Felis catus RPS7, Small ribosomal subunit protein eS7 [Q5RT64]

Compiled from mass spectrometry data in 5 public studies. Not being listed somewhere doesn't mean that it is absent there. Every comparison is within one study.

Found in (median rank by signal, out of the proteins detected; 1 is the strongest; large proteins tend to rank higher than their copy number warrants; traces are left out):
* blood serum: no. 420 of 1600 (1 study)
* brain: no. 400 of 1300 (1 study)
* renal cortex: no. 660 of 2600 (1 study)
* connective tissue: no. 550 of 1800 (1 study)
* renal medulla: no. 700 of 2400 (1 study)
* oocytes: no. 840 of 3200 (1 study)
* skeletal muscle: no. 1000 of 2100 (1 study)